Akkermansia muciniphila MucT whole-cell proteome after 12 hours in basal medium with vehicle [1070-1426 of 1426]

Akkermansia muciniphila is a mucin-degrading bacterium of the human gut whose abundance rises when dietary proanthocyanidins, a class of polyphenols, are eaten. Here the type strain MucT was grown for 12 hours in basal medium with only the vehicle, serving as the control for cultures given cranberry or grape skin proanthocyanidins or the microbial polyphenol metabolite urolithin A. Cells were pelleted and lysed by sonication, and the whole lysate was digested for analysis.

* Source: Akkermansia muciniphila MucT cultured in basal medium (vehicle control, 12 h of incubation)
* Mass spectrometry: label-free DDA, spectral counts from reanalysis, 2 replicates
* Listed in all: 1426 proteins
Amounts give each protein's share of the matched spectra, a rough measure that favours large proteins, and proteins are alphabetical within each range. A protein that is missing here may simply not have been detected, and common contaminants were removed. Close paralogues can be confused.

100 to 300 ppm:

| gene name | accession | name |
| --- | --- | --- |
| A0AAP8NKN8 | A0AAP8NKN8 | Uncharacterized protein |
| A0AAP8NLM7 | A0AAP8NLM7 | PTS EIIA type-2 domain-containing protein |
| acnA | A0A2N8HAK4 | Aconitate hydratase |
| AMLFYP55_00353 | A0A6N2RCI8 | 1,4-dihydroxy-2-naphthoyl-CoA hydrolase |
| AMLFYP55_01606 | A0A6N2RF82 | Peptidoglycan endopeptidase |
| AMLFYP55_01637 | A0A6N2RIX7 | Uncharacterized protein |
| cobT | A0A6N2UEH8 | Nicotinate-nucleotide--dimethylbenzimidazole phosphoribosyltransferase |
| CXT95_00125 | A0AAX0WL56 | AMP-dependent synthetase/ligase domain-containing protein |
| CXT95_00330 | A0AAX0WMN3 | Carbohydrate-selective porin OprB |
| CXT95_00500 | A0AAX0WNK8 | Nitroreductase domain-containing protein |
| CXT95_01350 | A0AAX0WRR7 | tRNA cyclic N6-threonylcarbamoyladenosine(37) synthase TcdA |
| CXT95_01405 | A0AAX0WMX5 | Uncharacterized protein |
| CXT95_01450 | A0AAP8NR47 | DUF488 domain-containing protein |
| CXT95_02195 | A0AAX0WQ32 | biotin--[biotin carboxyl-carrier protein] ligase |
| CXT95_02625 | A0AAX0WJU2 | JAB domain-containing protein |
| CXT95_03190 | A0AAX0WPY9 | Tetratricopeptide repeat protein |
| CXT95_03720 | A0A2N8IUJ1 | NAD(P)H-dependent oxidoreductase subunit E |
| CXT95_03810 | A0AAX0WMG6 | 1-(5-phosphoribosyl)-5-amino-4-imidazole-carboxylate carboxylase |
| CXT95_03890 | A0AAX0WQ71 | Pseudouridine synthase |
| CXT95_04075 | A0AAX0WQA4 | GDSL family lipase |
| CXT95_04345 | A0A2N8I324 | SLC13 family permease |
| CXT95_04350 | A0AAX0WN81 | Guanylate kinase |
| CXT95_04475 | A0A2N8IA74 | Phytoene/squalene synthase family protein |
| CXT95_04555 | A0AAX0WQK2 | Zinc/iron-chelating domain-containing protein |
| CXT95_04695 | A0AAP8TCR2 | Histidinol-phosphatase |
| CXT95_04775 | A0A2N8IVA0 | Uncharacterized protein |
| CXT95_05115 | A0A2N8IE48 | Uncharacterized protein |
| CXT95_05620 | A0AAX0WK73 | Uncharacterized protein |
| CXT95_05805 | A0AAX0WIR6 | Ice-binding protein C-terminal domain-containing protein |
| CXT95_05810 | A0AAX0WJB4 | ATP-binding protein |
| CXT95_05950 | A0AAX0WIG9 | Glycosyltransferase subfamily 4-like N-terminal domain-containing protein |
| CXT95_07185 | A0AAX0WJ31 | Sulfatase-modifying factor protein |
| CXT95_07210 | A0AAX0WL44 | 2-dehydro-3-deoxyphosphooctonate aldolase |
| CXT95_07395 | A0AAX0WJN0 | Type-4 uracil-DNA glycosylase |
| CXT95_07475 | A0AAX0WL23 | Uncharacterized protein |
| CXT95_07760 | A0AAX0WNS3 | AB hydrolase-1 domain-containing protein |
| CXT95_07865 | A0A2N8ITV6 | Type II toxin-antitoxin system RelE/ParE family toxin |
| CXT95_08390 | A0A2N8ITH9 | ABC transporter |
| CXT95_08585 | A0AAX0WJS7 | Sigma-54-dependent Fis family transcriptional regulator |
| CXT95_08730 | A0A2N8I0R8 | TonB C-terminal domain-containing protein |
| CXT95_08750 | A0AAX0WJE4 | Lipoprotein |
| CXT95_09120 | A0AAX0WPF3 | Thioredoxin domain-containing protein |
| CXT95_09180 | A0AAX0WHB4 | Catalase |
| CXT95_09200 | A0AAX0WI37 | L-glutamate gamma-semialdehyde dehydrogenase |
| CXT95_09370 | A0A2N8ISV9 | RND transporter |
| CXT95_09480 | A0AAX0WLU3 | Uncharacterized protein |
| CXT95_10325 | A0AAX0WIV8 | ABC transmembrane type-1 domain-containing protein |
| CXT95_10720 | A0A2N8IS90 | Uncharacterized protein |
| CXT95_11265 | A0A2N8IVZ4 | Uncharacterized protein |
| CXT95_11350 | A0AAX0WHM1 | L,D-TPase catalytic domain-containing protein |
| CXT95_11375 | A0AAX0WHT1 | Tat (Twin-arginine translocation) pathway signal sequence |
| CXT95_11635 | A0AAX0WIJ9 | Peptidase M60 domain-containing protein |
| CXT95_11890 | A0A2N8IPW1 | Response regulator |
| CXU09_01405 | A0AAP8NN21 | Phosphatidate cytidylyltransferase |
| CXU09_01585 | A0AAP8TAB6 | PpiC domain-containing protein |
| CXU09_03225 | A0A2N8I8V7 | MotA/TolQ/ExbB proton channel family protein |
| CXU09_03325 | A0AAP8NQ72 | Alpha-N-acetylglucosaminidase |
| CXU09_03470 | A0AAP8T9L4 | DUF1573 domain-containing protein |
| CXU09_03740 | A0AAP8NLH8 | Pseudouridine synthase |
| CXU09_05105 | A0AAJ2JL13 | Glycosyl transferase |
| CXU09_05595 | A0AAP8NNF2 | Uncharacterized protein |
| CXU09_06065 | A0AAP8TA14 | Uncharacterized protein |
| CXU09_06280 | A0AAP8NL54 | PDZ domain-containing protein |
| CXU09_06540 | A0AAP8NM93 | Uncharacterized protein |
| CXU09_07160 | A0AAP8T9D7 | PEP-CTERM sorting domain-containing protein |
| CXU09_07545 | A0AAP8T926 | Mucin desulfatase |
| CXU09_08145 | A0AAP8T8U8 | PDZ domain-containing protein |
| CXU09_08360 | A0AAP8NKY7 | Cell division protein FtsA |
| CXU09_08550 | A0AAP8T8X2 | Uncharacterized protein |
| CXU09_09150 | A0A2N8HYM4 | Uncharacterized protein |
| CXU09_09440 | A0AAP8T8M7 | Sel1 repeat family protein |
| CXU09_10215 | A0AAP8NJU3 | Glycosyltransferase 2-like domain-containing protein |
| CXU09_10645 | A0A2N8IIK9 | Rubrerythrin |
| CXU09_10920 | A0AAP8NJG6 | Probable DNA 3'-5' helicase RecG |
| CXU09_11575 | A0AAP8NJX4 | Uncharacterized protein |
| CXU22_02380 | A0A2N8HGJ3 | Biopolymer transporter ExbD |
| CXU22_03130 | A0A2N8HEZ5 | Lipopolysaccharide-assembly |
| CXU22_10675 | A0A2N8HB74 | Squalene cyclase C-terminal domain-containing protein |
| hisF | A0A6N2URT1 | Imidazole glycerol phosphate synthase subunit HisF |
| hisH | A0A2N8HD18 | Imidazole glycerol phosphate synthase subunit HisH |
| ispG | A0A2N8HEM4 | 4-hydroxy-3-methylbut-2-en-1-yl diphosphate synthase (flavodoxin) |
| lpxK | A0A2N8HES7 | Tetraacyldisaccharide 4'-kinase |
| menD | A0AAX0WMS2 | 2-succinyl-5-enolpyruvyl-6-hydroxy-3-cyclohexene-1-carboxylate synthase |
| metF | A0A2N8HZL0 | Methylenetetrahydrofolate reductase |
| mnmA | A0A6N2T2N8 | tRNA-specific 2-thiouridylase MnmA |
| panD | A0A2N8HZX2 | Aspartate 1-decarboxylase |
| pepT | A0AAP8NL50 | Peptidase T |
| prmC | A0AAP8NN12 | Release factor glutamine methyltransferase |
| pth | A0A2N8HDK6 | Peptidyl-tRNA hydrolase |
| rpe | A0AAP8NN00 | Ribulose-phosphate 3-epimerase |
| secG | A0AAX0WKR3 | Protein-export membrane protein SecG |
| sucB | A0AAX0WL90 | Dihydrolipoyllysine-residue succinyltransferase |
| tqsA_1 | A0A6N2UWK9 | AI-2 transport protein TqsA |
| trpF | A0AAP8TAD0 | N-(5'-phosphoribosyl)anthranilate isomerase |
| yidC | A0A2N8HBD6 | Membrane protein insertase YidC |

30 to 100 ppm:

| gene name | accession | protein |
| --- | --- | --- |
| A0A2N8HCD5 | A0A2N8HCD5 | Xylose isomerase |
| A0A2N8HGI0 | A0A2N8HGI0 | Alpha/beta hydrolase fold-3 domain-containing protein |
| A0A2N8IQ96 | A0A2N8IQ96 | Uncharacterized protein |
| aat | A0AAX0WIY3 | Leucyl/phenylalanyl-tRNA--protein transferase |
| AMLFYP55_00380 | A0A6N2THP7 | L,D-TPase catalytic domain-containing protein |
| AMLFYP55_00573 | A0A6N2TTB9 | Uncharacterized protein |
| AMLFYP55_00766 | A0A6N2U516 | AsmA-like C-terminal domain-containing protein |
| AMLFYP55_01207 | A0A6N2UXX4 | Uncharacterized protein |
| AMLFYP55_01479 | A0A6N2VMH6 | Uncharacterized protein |
| AMLFYP55_01503 | A0A6N2VFD7 | Glycosyl hydrolase |
| AMLFYP55_02166 | A0A6N2SMI9 | PA14 domain-containing protein |
| AMLFYP55_02410 | A0A6N2T2H8 | Uracil DNA glycosylase superfamily protein |
| AMLFYP55_02446 | A0A6N2T3M9 | Peptidase M16 inactive domain protein |
| AMLFYP55_02500 | A0A6N2T8F9 | Uncharacterized protein |
| argD | A0A6N2V0U8 | Acetylornithine aminotransferase |
| bioB | A0A6N2R6M0 | Biotin synthase |
| carA | A0A6N2R267 | Carbamoyl phosphate synthase small chain |
| coaX | A0A2N8ICV5 | Type III pantothenate kinase |
| cwlH_2 | A0A6N2V3W8 | N-acetylmuramoyl-L-alanine amidase |
| CXT95_00190 | A0AAX0WMM1 | Uncharacterized protein |
| CXT95_00205 | A0AAX0WNI0 | SAM-dependent methyltransferase |
| CXT95_00210 | A0AAX0WPJ0 | Quinolinate synthase |
| CXT95_00295 | A0A2N8IR15 | DUF4870 domain-containing protein |
| CXT95_00355 | A0AAX0WMQ9 | Penicillin-insensitive transglycosylase |
| CXT95_00420 | A0AAX0WM17 | beta-N-acetylhexosaminidase |
| CXT95_00495 | A0AAX0WRD2 | Acyltransferase |
| CXT95_00520 | A0AAX0WN27 | Glycosyltransferase 2-like domain-containing protein |
| CXT95_00550 | A0AAX0WNN6 | Glycosyl transferase family 1 |
| CXT95_00565 | A0AAX0WPD9 | Glycosyltransferase family 1 protein |
| CXT95_00570 | A0AAX0WRE8 | Glycosyltransferase family 4 protein |
| CXT95_00580 | A0AAX0WM58 | Glycosyltransferase |
| CXT95_00585 | A0AAX0WMQ2 | Glycosyl transferase |
| CXT95_00620 | A0AAX0WN28 | Tetratricopeptide repeat protein |
| CXT95_00795 | A0AAX0WMQ5 | DUF4197 domain-containing protein |
| CXT95_01205 | A0A2N8I2G3 | PBCV-specific basic adaptor domain-containing protein |
| CXT95_01260 | A0AAX0WSE1 | Manganese ABC transporter ATP-binding protein |
| CXT95_01270 | A0A2N8IJ53 | Excinuclease ABC subunit B |
| CXT95_01320 | A0AAX0WMW1 | NAD-dependent epimerase/dehydratase domain-containing protein |
| CXT95_01505 | A0AAX0WP54 | YfcE family phosphodiesterase |
| CXT95_01585 | A0AAX0WRS5 | Uncharacterized protein |
| CXT95_01605 | A0A2N8IQE5 | Uncharacterized protein |
| CXT95_01720 | A0AAX0WPN4 | Uncharacterized protein |
| CXT95_01735 | A0AAX0WNF6 | Lipoprotein |
| CXT95_01760 | A0AAX0WM03 | alpha-L-fucosidase |
| CXT95_01775 | A0AAX0WPA3 | Calcineurin-like phosphoesterase domain-containing protein |
| CXT95_02470 | A0AAX0WKV3 | Putative glucose-6-phosphate 1-epimerase |
| CXT95_02815 | A0A857Z769 | AcrB/AcrD/AcrF family protein |
| CXT95_02905 | A0AAX0WKU9 | DNA 3'-5' helicase |
| CXT95_03270 | A0AAX0WL08 | DUF218 domain-containing protein |
| CXT95_03325 | A0AAX0WK45 | L,D-TPase catalytic domain-containing protein |
| CXT95_03330 | A0AAX0WLI4 | Cytochrome ubiquinol oxidase subunit I |
| CXT95_03350 | A0AAX0WL26 | Nucleotidyltransferase domain-containing protein |
| CXT95_03525 | A0AAX0WMQ7 | Beta-phosphoglucomutase family hydrolase |
| CXT95_03590 | A0AAX0WK91 | Phosphohydrolase |
| CXT95_03910 | A0A2N8IUN0 | Putative tRNA (cytidine(34)-2'-O)-methyltransferase |
| CXT95_04230 | A0AAX0WKJ2 | OmpA-like domain-containing protein |
| CXT95_04240 | A0A2N8I311 | YjgP/YjgQ family permease |
| CXT95_04330 | A0A2N8I326 | Uncharacterized protein |
| CXT95_04340 | A0AAJ2JPR1 | tRNA glutamyl-Q(34) synthetase GluQRS |
| CXT95_04505 | A0AAX0WNA7 | UPF0235 protein CXT95_04505 |
| CXT95_04580 | A0AAX0WKT5 | Amino acid ABC transporter ATP-binding protein |
| CXT95_05020 | A0AAX0WNK1 | Translation initiation factor IF-1 |
| CXT95_05235 | A0AAX0WND9 | Lactate utilization protein |
| CXT95_05275 | A0AAX0WM60 | DUF218 domain-containing protein |
| CXT95_05300 | A0AAX0WN64 | ApaG domain-containing protein |
| CXT95_05540 | A0A2N8IY42 | Uncharacterized protein |
| CXT95_05550 | A0AAX0WPL1 | Uncharacterized protein |
| CXT95_05585 | A0AAX0WMK5 | Cupin domain-containing protein |
| CXT95_05610 | A0A2N8IP40 | DNA-binding response regulator |
| CXT95_05640 | A0AAX0WMD3 | Uncharacterized protein |
| CXT95_05695 | A0AAX0WHT2 | DNA polymerase III delta N-terminal domain-containing protein |
| CXT95_05765 | A0AAX0WJ75 | PPM-type phosphatase domain-containing protein |
| CXT95_05780 | A0A2N8IRU5 | Exosortase system-associated protein, TIGR04073 family |
| CXT95_05880 | A0AAX0WKA8 | 2-hydroxyacid dehydrogenase |
| CXT95_05930 | A0A2N8IDS2 | Uncharacterized protein |
| CXT95_06210 | A0AAX0WIK9 | Chromosome partition protein Smc |
| CXT95_06260 | A0AAX0WJK2 | Beta-glucanase |
| CXT95_06360 | A0A2N8IY16 | Uncharacterized protein |
| CXT95_06470 | A0AAX0WJI5 | Probable peptidoglycan glycosyltransferase FtsW |
| CXT95_06595 | A0AAX0WIE3 | Virulence-associated protein E |
| CXT95_06650 | A0AAX0WJC5 | Glycosyltransferase subfamily 4-like N-terminal domain-containing protein |
| CXT95_06845 | A0AAX0WL46 | Uncharacterized protein |
| CXT95_06850 | A0AAX0WN72 | UVR domain-containing protein |
| CXT95_07035 | A0AAX0WJU9 | Uncharacterized protein |
| CXT95_07365 | A0A2N8IU62 | FmdB family transcriptional regulator |
| CXT95_07660 | A0AAX0WM09 | dTDP-4-amino-4,6-dideoxygalactose transaminase |
| CXT95_07695 | A0AAX0WKQ2 | Thymidylate synthase |
| CXT95_07765 | A0AAX0WIV6 | Lipoprotein |
| CXT95_07800 | A0AAX0WK34 | 16S rRNA (Guanine(966)-N(2))-methyltransferase RsmD |
| CXT95_07820 | A0AAX0WJX7 | Phosphopantothenoylcysteine decarboxylase |
| CXT95_07825 | A0AAX0WJQ9 | cysteine desulfurase |
| CXT95_08000 | A0A2N8ITT6 | Uncharacterized protein |
| CXT95_08010 | A0AAX0WLL8 | Uncharacterized protein |
| CXT95_08120 | A0A2N8IGB0 | D,D-heptose 1,7-bisphosphate phosphatase |
| CXT95_08165 | A0A2N8IGF1 | ABC transporter ATP-binding protein |
| CXT95_08345 | A0AAX0WJM9 | CBS domain-containing protein |
| CXT95_08355 | A0AAX0WJ52 | Squalene/phytoene synthase family protein |
| CXT95_08375 | A0AAX0WKB1 | ABC transporter domain-containing protein |
| CXT95_08380 | A0AAX0WK09 | Lipoprotein |
| CXT95_08420 | A0AAX0WJP0 | Uncharacterized protein |
| CXT95_08445 | A0AAX0WK97 | NERD domain-containing protein |
| CXT95_08490 | A0AAX0WLV6 | Lipoprotein |
| CXT95_08540 | A0AAX0WK43 | Chloramphenicol acetyltransferase |
| CXT95_08595 | A0A3S5YW21 | Acyl-CoA thioesterase |
| CXT95_08725 | A0A2N8I0W2 | Biopolymer transporter ExbD |
| CXT95_08825 | A0AAX0WLF1 | Histidine triad nucleotide-binding protein |
| CXT95_09485 | A0AAX0WJ53 | Alkyl sulfatase C-terminal domain-containing protein |
| CXT95_09490 | A0AAX0WHS0 | NUDIX domain-containing protein |
| CXT95_09620 | A0A2N8I9I4 | Uncharacterized protein |
| CXT95_09630 | A0AAX0WIW9 | DNA-3-methyladenine glycosylase I |
| CXT95_10310 | A0AAX0WIK4 | Tetratricopeptide repeat protein |
| CXT95_10320 | A0A2N8IKG5 | ABC transporter permease |
| CXT95_10415 | A0A2N8I954 | Metal-sensitive transcriptional repressor |
| CXT95_10485 | A0AAX0WIM3 | TlyA family rRNA (Cytidine-2'-O)-methyltransferase |
| CXT95_10495 | A0AAX0WIZ4 | DUF1573 domain-containing protein |
| CXT95_10610 | A0AAX0WIS5 | Flavodoxin |
| CXT95_10785 | A0A2N8I8F0 | Uncharacterized protein |
| CXT95_10830 | A0AAX0WH95 | Uncharacterized protein |
| CXT95_10860 | A0AAX0WH81 | Teneurin-like YD-shell domain-containing protein |
| CXT95_10950 | A0AAX0WIA1 | Aldo/keto reductase |
| CXT95_11250 | A0AAX0WHD3 | Oxidoreductase |
| CXT95_11255 | A0AAX0WJU8 | Uncharacterized protein |
| CXT95_11450 | A0AAX0WIB7 | Glycosyltransferase 2-like domain-containing protein |
| CXT95_11465 | A0AAX0WJC0 | Glycosyl transferase family 2 |
| CXT95_11485 | A0AAX0WHV5 | Glycosyltransferase family 8 protein |
| CXT95_11670 | A0AAX0WHQ3 | Uncharacterized protein |
| CXT95_11780 | A0A2N8I7B5 | Metallo-beta-lactamase domain-containing protein |
| CXT95_11820 | A0AAX0WIR1 | Alkaline phosphatase |
| CXT95_11880 | A0AAX0WL93 | Anion transporter |
| CXT95_11915 | A0AAX0WHS2 | Thioredoxin family protein |
| CXU09_00040 | A0AAP8NMM8 | PpiC domain-containing protein |
| CXU09_00065 | A0AAP8TA35 | Phage holin family protein |
| CXU09_00295 | A0AAP8TA04 | AI-2E family transporter |
| CXU09_00390 | A0AAP8TA53 | 8-oxo-dGTP diphosphatase |
| CXU09_00840 | A0AAP8NMH8 | Rhodanese-like domain-containing protein |
| CXU09_01130 | A0AAP8NN01 | S-adenosylhomocysteine deaminase |
| CXU09_01850 | A0AAP8NQ91 | HAD family hydrolase |
| CXU09_01860 | A0AAP8TAD4 | Ankyrin repeat domain-containing protein |
| CXU09_01980 | A0AAP8NPX6 | Prepilin-type N-terminal cleavage/methylation domain-containing protein |
| CXU09_02090 | A0A2N8IUX9 | Uncharacterized protein |
| CXU09_02155 | A0AAP8TAE5 | Thioredoxin domain-containing protein |
| CXU09_02245 | A0AAP8TAC2 | DOMON-like domain-containing protein |
| CXU09_02330 | A0AAP8TAG8 | Sel1 repeat family protein |
| CXU09_02385 | A0A2N8I3C8 | Pseudouridine synthase |
| CXU09_02995 | A0AAP8TAK2 | Aminopeptidase |
| CXU09_03295 | A0AAP8NNL1 | Endonuclease/exonuclease/phosphatase domain-containing protein |
| CXU09_03635 | A0AAP8NLL1 | Uncharacterized protein |
| CXU09_04200 | A0AAP8NLY6 | ABC transporter ATP-binding protein |
| CXU09_04365 | A0AAP8NN78 | TolC family protein |
| CXU09_04680 | A0AAP8NM66 | Ankyrin repeat domain-containing protein |
| CXU09_04865 | A0AAP8T9P0 | Sialate O-acetylesterase domain-containing protein |
| CXU09_05460 | A0AAP8NM80 | Arylsulfatase |
| CXU09_05565 | A0AAP8NLY7 | Entericidin |
| CXU09_05655 | A0AAP8NME1 | L,D-TPase catalytic domain-containing protein |
| CXU09_05870 | A0AAP8T9V7 | Acyl-ACP thioesterase |
| CXU09_06055 | A0AAP8T9W1 | SGNH hydrolase-type esterase domain-containing protein |
| CXU09_06575 | A0AAP8T9C3 | Uncharacterized protein |
| CXU09_06675 | A0AAP8NKZ4 | Nodulation protein L |
| CXU09_06790 | A0AAP8NLE6 | phosphoglycolate phosphatase |
| CXU09_07345 | A0AAP8NL71 | Uncharacterized protein |
| CXU09_07760 | A0A2N8I562 | N-acetyltransferase |
| CXU09_07800 | A0AAP8T8T0 | oligopeptidase A |
| CXU09_07820 | A0AAP8NKJ0 | Sel1 repeat family protein |
| CXU09_08085 | A0A2N8HZB0 | Uncharacterized protein |
| CXU09_08180 | A0AAP8NKM2 | Mucin desulfatase |
| CXU09_08185 | A0AAP8NKX9 | Uncharacterized protein |
| CXU09_08280 | A0AAP8NKX4 | Glycosyl transferase family 1 domain-containing protein |
| CXU09_08340 | A0AAP8NL04 | DUF3313 domain-containing protein |
| CXU09_08835 | A0AAP8T8T9 | MotA/TolQ/ExbB proton channel family protein |
| CXU09_08865 | A0AAP8NKB6 | Chorismate-utilising enzyme C-terminal domain-containing protein |
| CXU09_09100 | A0AAP8NK49 | Nucleotidyl transferase domain-containing protein |
| CXU09_09115 | A0A2N8I9C9 | Ferredoxin |
| CXU09_09190 | A0AAP8NK39 | Uncharacterized protein |
| CXU09_09475 | A0A2N8IHM5 | Squalene--hopene cyclase |
| CXU09_09630 | A0AAP8NKE9 | Antitoxin SocA-like Panacea domain-containing protein |
| CXU09_09755 | A0AAP8NLL8 | Iron-sulfur cluster carrier protein |
| CXU09_09835 | A0AAP8NKJ3 | CBS domain-containing protein |
| CXU09_09945 | A0AAP8T914 | Thioredoxin family protein |
| CXU09_10420 | A0AAP8NJQ4 | beta-galactosidase |
| CXU09_10505 | A0AAP8NJX9 | Zinc metallopeptidase |
| CXU09_10520 | A0AAP8NKG0 | Hydrophobe/amphiphile efflux-1 family RND transporter |
| CXU09_10740 | A0AAP8NK20 | Type I restriction enzyme endonuclease subunit |
| CXU09_10775 | A0AAP8NL34 | SAM-dependent methyltransferase |
| CXU09_10910 | A0AAP8NJN1 | 4Fe-4S ferredoxin-type domain-containing protein |
| CXU09_10925 | A0AAP8T8G8 | N-acetylmuramoyl-L-alanine amidase |
| CXU09_10935 | A0AAP8T8G4 | Ice-binding protein C-terminal domain-containing protein |
| CXU09_11095 | A0AAP8T8H6 | FadR family transcriptional regulator |
| CXU09_11165 | A0AAP8NJR0 | ABC transporter permease |
| CXU09_11180 | A0AAP8T8H8 | VWFA domain-containing protein |
| CXU09_11275 | A0AAP8T8M5 | RNA polymerase subunit sigma-24 |
| CXU09_11280 | A0AAP8T8I8 | exo-alpha-sialidase |
| CXU09_11435 | A0A2N8IKL4 | MerR family transcriptional regulator |
| CXU09_12120 | A0AAP8NJA4 | 2-iminoacetate synthase ThiH |
| CXU22_00575 | A0A2N8HGY3 | Peptide ABC transporter ATP-binding protein |
| CXU22_00845 | A0A2N8HH14 | HU family DNA-binding protein |
| CXU22_00970 | A0A2N8HH28 | Sulfatase |
| CXU22_01085 | A0A2N8HH46 | 12-oxophytodienoate reductase |
| CXU22_01565 | A0A2N8HG92 | Prepilin-type N-terminal cleavage/methylation domain-containing protein |
| CXU22_01635 | A0A2N8HG79 | Aliphatic sulfonate ABC transporter substrate-binding protein |
| CXU22_01800 | A0A2N8HGA2 | Nucleoside-diphosphate sugar epimerase |
| CXU22_01925 | A0A2N8HGC8 | Tetratricopeptide repeat protein |
| CXU22_02565 | A0A2N8HFP7 | Glycosyltransferase RgtA/B/C/D-like domain-containing protein |
| CXU22_02955 | A0A2N8HET4 | XRE family transcriptional regulator |
| CXU22_02995 | A0A2N8HEU5 | Flotillin |
| CXU22_03320 | A0A2N8HF04 | Uncharacterized protein |
| CXU22_05140 | A0A2N8HDJ5 | Glycosyltransferase 2-like domain-containing protein |
| CXU22_05800 | A0A2N8HEI1 | Alpha-N-acetylgalactosaminidase |
| CXU22_06155 | A0A2N8HE31 | Uncharacterized protein |
| CXU22_06420 | A0A2N8HEJ6 | Macrolide ABC transporter ATP-binding protein |
| CXU22_07195 | A0A2N8HCB8 | MarR family transcriptional regulator |
| CXU22_07270 | A0A2N8HCF2 | Beta-galactosidase |
| CXU22_08535 | A0A2N8HD13 | Peptidase S11 D-alanyl-D-alanine carboxypeptidase A N-terminal domain-containing protein |
| CXU22_08810 | A0A2N8HDF8 | Pyridoxal phosphate-dependent aminotransferase |
| CXU22_09510 | A0A2N8HAJ9 | DNA topoisomerase |
| CXU22_11990 | A0A2N8HBU9 | beta-N-acetylhexosaminidase |
| CXU22_12230 | A0A2N8HBZ0 | Site-specific integrase |
| cysA | A0A6N2RHC3 | Sulfate/thiosulfate import ATP-binding protein CysA |
| cysE | A0A2N8HGG8 | Serine acetyltransferase |
| dacA | A0A2N8I131 | Diadenylate cyclase |
| dapA | A0A2N8HFN2 | 4-hydroxy-tetrahydrodipicolinate synthase |
| dinB | A0A2N8HEK0 | DNA polymerase IV |
| dprA | A0AAP8NPZ7 | DNA-protecting protein DprA |
| eno_1 | A0A6N2UZD2 | Enolase |
| estA_5 | A0A6N2VAN1 | Esterase EstA |
| exo I_12 | A0A6N2SMU2 | beta-N-acetylhexosaminidase |
| ftsQ | D2N2G8 | Putative cell division protein ftsQ |
| glsA | A0A2N8HE15 | Glutaminase |
| gltX1 | A0A6N2SD23 | Glutamate--tRNA ligase |
| grpE | A0A2N8HD37 | Protein GrpE |
| hemA | A0AAX0WN62 | Glutamyl-tRNA reductase |
| hisB | A0A2N8HD23 | Imidazoleglycerol-phosphate dehydratase |
| hypF | A0AAP8NN51 | Carbamoyltransferase |
| kdsB | A0A2N8HEJ9 | 3-deoxy-manno-octulosonate cytidylyltransferase |
| menG | A0A2N8HEJ2 | Demethylmenaquinone methyltransferase |
| mnmE | A0AAP8T9D1 | tRNA modification GTPase MnmE |
| moeZ | A0A6N2RBS5 | Putative adenylyltransferase/sulfurtransferase MoeZ |
| mraY | A0A2N8HF60 | Phospho-N-acetylmuramoyl-pentapeptide-transferase |
| mucD | A0A6N2S523 | Putative periplasmic serine endoprotease DegP-like |
| murF | A0AAP8NL59 | UDP-N-acetylmuramoyl-tripeptide--D-alanyl-D-alanine ligase |
| nadD | A0AAX0WKJ5 | Probable nicotinate-nucleotide adenylyltransferase |
| nahK_3 | A0A6N2S163 | N-acetylhexosamine 1-kinase |
| nasF | A0A6N2VAN4 | uroporphyrinogen-III C-methyltransferase |
| nth | A0A2N8HGM0 | Endonuclease III |
| nuoK | A0A2N8HPD1 | NADH-quinone oxidoreductase subunit K |
| pfp | A0A2N8HCE9 | Pyrophosphate--fructose 6-phosphate 1-phosphotransferase |
| plsY | A0A6N2UQ05 | Glycerol-3-phosphate acyltransferase |
| proB | A0A2N8IW43 | Glutamate 5-kinase |
| queF | A0A2N8HGZ1 | NADPH-dependent 7-cyano-7-deazaguanine reductase |
| recR | A0AAP8NNF3 | Recombination protein RecR |
| rnpA | A0AAP8NNI8 | Ribonuclease P protein component |
| rsgA | A0A2N8HGD2 | Small ribosomal subunit biogenesis GTPase RsgA |
| rsmI | A0A2N8HEV0 | Ribosomal RNA small subunit methyltransferase I |
| ruvC | A0A2N8ISV7 | Crossover junction endodeoxyribonuclease RuvC |
| scpA | A0A6N2SIW0 | Methylmalonyl-CoA mutase |
| spoVD | A0A6N2R948 | Stage V sporulation protein D |
| sufT | A0A2N8J032 | Fe-S cluster assembly protein SufT |
| tatA | A0A2N8HHA7 | Sec-independent protein translocase protein TatA |
| tatC | A0AAX0WMC4 | Sec-independent protein translocase protein TatC |
| trmD | A0A2N8HFP4 | tRNA (guanine-N(1)-)-methyltransferase |
| truB | A0A2N8HFF0 | tRNA pseudouridine synthase B |
| xth | A0A2N8HAS0 | Exodeoxyribonuclease III |
| yoaB | A0A6N2TE15 | P-type Ca(2+) transporter |